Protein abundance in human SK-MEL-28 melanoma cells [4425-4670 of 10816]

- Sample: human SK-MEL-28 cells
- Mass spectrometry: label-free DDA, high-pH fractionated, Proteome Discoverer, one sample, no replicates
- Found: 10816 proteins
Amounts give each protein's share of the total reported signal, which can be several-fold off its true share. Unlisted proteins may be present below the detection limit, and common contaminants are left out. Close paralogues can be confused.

gene_name	name	share (ppm)
PI4KB	Phosphatidylinositol 4-kinase beta	21
KIAA1191	Putative monooxygenase p33MONOX	21
TMEM201	Transmembrane protein 201	21
DHRS11	Dehydrogenase/reductase SDR family member 11	21
CLCN5	H(+)/Cl(-) exchange transporter 5	21
TAOK2	Serine/threonine-protein kinase TAO2	21
CMIP	C-Maf-inducing protein	21
ABT1	Activator of basal transcription 1	21
SP110	Sp110 nuclear body protein	21
SHROOM2	Protein Shroom2	21
OSBPL2	Oxysterol-binding protein-related protein 2	21
TAF6L	TAF6-like RNA polymerase II p300/CBP-associated factor-associated factor 65 kDa subunit 6L	21
RNF181	E3 ubiquitin-protein ligase RNF181	21
MAP2K4	Dual specificity mitogen-activated protein kinase kinase 4	21
AMFR	E3 ubiquitin-protein ligase AMFR	21
NUMBL	Numb-like protein	21
MPC2	Mitochondrial pyruvate carrier 2	21
CADPS	Calcium-dependent secretion activator 1	21
GNAI1	Guanine nucleotide-binding protein G(i) subunit alpha-1	21
STRIP1	Striatin-interacting protein 1	21
CEP97	Centrosomal protein of 97 kDa	21
HPF1	Histone PARylation factor 1	21
SORL1	Sortilin-related receptor	21
ARSB	Arylsulfatase B	21
INPP1	Inositol polyphosphate 1-phosphatase	21
PHC3	Polyhomeotic-like protein 3	21
UNK	RING finger protein unkempt homolog	21
AP3M2	AP-3 complex subunit mu-2	21
C11orf54	Ester hydrolase C11orf54	21
NUBP2	Cytosolic Fe-S cluster assembly factor NUBP2	21
MED27	Mediator of RNA polymerase II transcription subunit 27	21
PLS1	Plastin-1	21
SECISBP2	Selenocysteine insertion sequence-binding protein 2	21
HDDC3	Guanosine-3',5'-bis(diphosphate) 3'-pyrophosphohydrolase MESH1	21
MFSD1	Lysosomal dipeptide transporter MFSD1	21
SHPK	Sedoheptulokinase	21
TGFB1I1	Transforming growth factor beta-1-induced transcript 1 protein	21
MRTFB	Myocardin-related transcription factor B	21
RAB24	Ras-related protein Rab-24	21
RIPOR1	Rho family-interacting cell polarization regulator 1	21
BSDC1	BSD domain-containing protein 1	21
ESPL1	Separin	21
TNFAIP2	Tumor necrosis factor alpha-induced protein 2	21
TMEM256	Transmembrane protein 256	21
TTL	Tubulin--tyrosine ligase	21
UFM1	Ubiquitin-fold modifier 1	21
UIMC1	BRCA1-A complex subunit RAP80	20
POLD2	DNA polymerase delta subunit 2	20
PMS1	PMS1 protein homolog 1	20
AGO1	Protein argonaute-1	20
HMGN5	High mobility group nucleosome-binding domain-containing protein 5	20
YJU2	Splicing factor YJU2	20
FBXO3	F-box only protein 3	20
TMEM11	Transmembrane protein 11, mitochondrial	20
CHMP7	Charged multivesicular body protein 7	20
HERC5	E3 ISG15--protein ligase HERC5	20
STARD7	StAR-related lipid transfer protein 7, mitochondrial	20
WDR45B	WD repeat domain phosphoinositide-interacting protein 3	20
POLR3E	DNA-directed RNA polymerase III subunit RPC5	20
ZSWIM8	Zinc finger SWIM domain-containing protein 8	20
IRX3	Iroquois-class homeodomain protein IRX-3	20
RABL3	Rab-like protein 3	20
PPP1R13L	RelA-associated inhibitor	20
SOS1	Son of sevenless homolog 1	20
CASP2	Caspase-2	20
GALNT18	Polypeptide N-acetylgalactosaminyltransferase 18	20
RWDD4	RWD domain-containing protein 4	20
IPO13	Importin-13	20
RIC8B	Chaperone Ric-8B	20
SYF2	Pre-mRNA-splicing factor SYF2	20
NSD1	Histone-lysine N-methyltransferase, H3 lysine-36 specific	20
HDHD2	Haloacid dehalogenase-like hydrolase domain-containing protein 2	20
SMYD2	N-lysine methyltransferase SMYD2	20
IFIT5	Interferon-induced protein with tetratricopeptide repeats 5	20
TRADD	Tumor necrosis factor receptor type 1-associated DEATH domain protein	20
HSPA12A	Heat shock 70 kDa protein 12A	20
SNUPN	Snurportin-1	20
RIPK2	Receptor-interacting serine/threonine-protein kinase 2	20
TYMP	Thymidine phosphorylase	20
KIF1C	Kinesin-like protein KIF1C	20
NDUFA2	NADH dehydrogenase [ubiquinone] 1 alpha subcomplex subunit 2	20
MLH1	DNA mismatch repair protein Mlh1	20
PPP2CB	Serine/threonine-protein phosphatase 2A catalytic subunit beta isoform	20
MRM3	rRNA methyltransferase 3, mitochondrial	20
YEATS2	YEATS domain-containing protein 2	20
PSMB9	Proteasome subunit beta type-9	20
MED14	Mediator of RNA polymerase II transcription subunit 14	20
CXXC1	CXXC-type zinc finger protein 1	20
MRPL1	Large ribosomal subunit protein uL1m	20
FAM8A1	Protein FAM8A1	20
APPL2	DCC-interacting protein 13-beta	20
NCOA2	Nuclear receptor coactivator 2	20
HEXIM1	Protein HEXIM1	20
ADAM17	Disintegrin and metalloproteinase domain-containing protein 17	20
LRRC8A	Volume-regulated anion channel subunit LRRC8A	20
TRAPPC10	Trafficking protein particle complex subunit 10	20
ASCC1	Activating signal cointegrator 1 complex subunit 1	20
ATP13A2	Polyamine-transporting ATPase 13A2	20
MUL1	Mitochondrial ubiquitin ligase activator of NFKB 1	20
ZNF280C	Zinc finger protein 280C	20
RHOT1	Mitochondrial Rho GTPase 1	20
ZNF706	Zinc finger protein 706	20
FIS1	Mitochondrial fission 1 protein	20
G6PC3	Glucose-6-phosphatase 3	20
SURF1	Surfeit locus protein 1	20
TATDN1	Deoxyribonuclease TATDN1	20
NAGLU	Alpha-N-acetylglucosaminidase	20
USP40	Ubiquitin carboxyl-terminal hydrolase 40	20
NSD2	Histone-lysine N-methyltransferase NSD2	20
GNAO1	Guanine nucleotide-binding protein G(o) subunit alpha	20
ACTR5	Actin-related protein 5	20
NTAN1	Protein N-terminal asparagine amidohydrolase	20
CEP192	Centrosomal protein of 192 kDa	20
GUF1	Translation factor GUF1, mitochondrial	20
STX8	Syntaxin-8	20
SYNE3	Nesprin-3	20
YIPF4	Protein YIPF4	20
MTG1	Mitochondrial ribosome-associated GTPase 1	20
COQ3	Ubiquinone biosynthesis O-methyltransferase, mitochondrial	20
DGKQ	Diacylglycerol kinase theta	20
RHPN2	Rhophilin-2	20
TAF2	Transcription initiation factor TFIID subunit 2	20
BORCS5	BLOC-1-related complex subunit 5	20
LPGAT1	Acyl-CoA:lysophosphatidylglycerol acyltransferase 1	20
NAA20	N-alpha-acetyltransferase 20	20
TYW5	tRNA wybutosine-synthesizing protein 5	20
BIRC7	Baculoviral IAP repeat-containing protein 7	20
VPS41	Vacuolar protein sorting-associated protein 41 homolog	20
TCEAL4	Transcription elongation factor A protein-like 4	20
PCIF1	mRNA (2'-O-methyladenosine-N(6)-)-methyltransferase	19
LANCL2	LanC-like protein 2	19
C9orf78	Splicing factor C9orf78	19
GID8	Glucose-induced degradation protein 8 homolog	19
RPL26L1	Ribosomal protein uL24-like	19
GREB1	Protein GREB1	19
KIF3C	Kinesin-like protein KIF3C	19
CENPC	Centromere protein C	19
BACC1	BPTF-associated chromatin complex component 1	19
BUB1	Mitotic checkpoint serine/threonine-protein kinase BUB1	19
ANAPC5	Anaphase-promoting complex subunit 5	19
NCS1	Neuronal calcium sensor 1	19
IAH1	Isoamyl acetate-hydrolyzing esterase 1 homolog	19
FRMD6	FERM domain-containing protein 6	19
DIPK2A	Divergent protein kinase domain 2A	19
PPP1CC	Serine/threonine-protein phosphatase PP1-gamma catalytic subunit	19
IGFBP4	Insulin-like growth factor-binding protein 4	19
MIDEAS	Mitotic deacetylase-associated SANT domain protein	19
RAD18	E3 ubiquitin-protein ligase RAD18	19
BMP2K	BMP-2-inducible protein kinase	19
CPTP	Ceramide-1-phosphate transfer protein	19
PRKD2	Serine/threonine-protein kinase D2	19
JUP	Junction plakoglobin	19
VAMP2	Vesicle-associated membrane protein 2	19
RBMXL1	RNA binding motif protein, X-linked-like-1	19
LRCH4	Leucine-rich repeat and calponin homology domain-containing protein 4	19
PAFAH2	Platelet-activating factor acetylhydrolase 2, cytoplasmic	19
GDAP1	Ganglioside-induced differentiation-associated protein 1	19
PNISR	Arginine/serine-rich protein PNISR	19
RECQL5	ATP-dependent DNA helicase Q5	19
FSTL1	Follistatin-related protein 1	19
DHRS7B	Dehydrogenase/reductase SDR family member 7B	19
ZNF618	Zinc finger protein 618	19
DNAJC16	DnaJ homolog subfamily C member 16	19
SLC25A4	ADP/ATP translocase 1	19
KAT7	Histone acetyltransferase KAT7	19
DNAJB14	DnaJ homolog subfamily B member 14	19
RYBP	RING1 and YY1-binding protein	19
SCFD2	Sec1 family domain-containing protein 2	19
PTPRS	Receptor-type tyrosine-protein phosphatase S	19
ITGA4	Integrin alpha-4	19
MRPS16	Small ribosomal subunit protein bS16m	19
ACP6	Lysophosphatidic acid phosphatase type 6	19
STRBP	Spermatid perinuclear RNA-binding protein	19
ETFDH	Electron transfer flavoprotein-ubiquinone oxidoreductase, mitochondrial	19
UCKL1	Uridine-cytidine kinase-like 1	19
ANKIB1	Ankyrin repeat and IBR domain-containing protein 1	19
LRCH1	Leucine-rich repeat and calponin homology domain-containing protein 1	19
BTN2A1	Butyrophilin subfamily 2 member A1	19
OARD1	ADP-ribose glycohydrolase OARD1	19
NHEJ1	Non-homologous end-joining factor 1	19
SERPINB5	Serpin B5	19
SH2B3	SH2B adapter protein 3	19
TXN2	Thioredoxin, mitochondrial	19
PHF23	PHD finger protein 23	19
MAGEA4	Melanoma-associated antigen 4	19
RRAS2	Ras-related protein R-Ras2	19
SPPL2A	Signal peptide peptidase-like 2A	19
SIGMAR1	Sigma non-opioid intracellular receptor 1	19
MAST2	Microtubule-associated serine/threonine-protein kinase 2	19
CACTIN	Splicing factor Cactin	19
CBX2	Chromobox protein homolog 2	19
STAM2	Signal transducing adapter molecule 2	19
GCSH	Glycine cleavage system H protein, mitochondrial	19
OSTC	Oligosaccharyltransferase complex subunit OSTC	19
ALKBH3	Alpha-ketoglutarate-dependent dioxygenase alkB homolog 3	19
OXSM	3-oxoacyl-[acyl-carrier-protein] synthase, mitochondrial	19
MLKL	Mixed lineage kinase domain-like protein	19
CLNS1A	Methylosome subunit pICln	19
SAMD4B	Protein Smaug homolog 2	19
TTC7B	Tetratricopeptide repeat protein 7B	19
NBEAL2	Neurobeachin-like protein 2	19
CUTA	Protein CutA	19
HIRA	Protein HIRA	19
CASP7	Caspase-7	19
CORO1A	Coronin-1A	19
ARFGEF3	Brefeldin A-inhibited guanine nucleotide-exchange protein 3	19
SHROOM1	Protein Shroom1	19
NUDT3	Diphosphoinositol polyphosphate phosphohydrolase 1	19
SLC7A1	High affinity cationic amino acid transporter 1	19
ZMAT2	Zinc finger matrin-type protein 2	19
VTI1A	Vesicle transport through interaction with t-SNAREs homolog 1A	19
SMYD4	Protein-lysine N-methyltransferase SMYD4	19
HEBP2	Heme-binding protein 2	19
SUMO2	Small ubiquitin-related modifier 2	19
TAMM41	Phosphatidate cytidylyltransferase, mitochondrial	19
IP6K1	Inositol hexakisphosphate kinase 1	19
BRAP	BRCA1-associated protein	19
MRPL51	Large ribosomal subunit protein mL51	19
PDSS2	All trans-polyprenyl-diphosphate synthase PDSS2	19
SPRY2	Protein sprouty homolog 2	19
ABLIM1	Actin-binding LIM protein 1	19
SAMHD1	Deoxynucleoside triphosphate triphosphohydrolase SAMHD1	19
C3	Complement C3	19
PRUNE1	Exopolyphosphatase PRUNE1	19
JAM3	Junctional adhesion molecule C	19
IFT27	Intraflagellar transport protein 27 homolog	19
PLEKHA1	Pleckstrin homology domain-containing family A member 1	19
ASB6	Ankyrin repeat and SOCS box protein 6	19
MAN1A2	Mannosyl-oligosaccharide 1,2-alpha-mannosidase IB	19
MAGI3	Membrane-associated guanylate kinase, WW and PDZ domain-containing protein 3	19
CLN6	Ceroid-lipofuscinosis neuronal protein 6	19
UBIAD1	UbiA prenyltransferase domain-containing protein 1	19
FAM20B	Glycosaminoglycan xylosylkinase	19
PPL	Periplakin	19
SSH3	Protein phosphatase Slingshot homolog 3	19
ZBTB38	Zinc finger and BTB domain-containing protein 38	18
RPRD1A	Regulation of nuclear pre-mRNA domain-containing protein 1A	18
REL	Proto-oncogene c-Rel	18
MGRN1	E3 ubiquitin-protein ligase MGRN1	18
RPL36AL	Ribosomal protein eL42-like	18
MAGED1	Melanoma-associated antigen D1	18
TSPAN6	Tetraspanin-6	18
SMG6	Telomerase-binding protein EST1A	18
DCAF6	DDB1- and CUL4-associated factor 6	18
TPRG1L	Tumor protein p63-regulated gene 1-like protein	18
CTHRC1	Collagen triple helix repeat-containing protein 1	18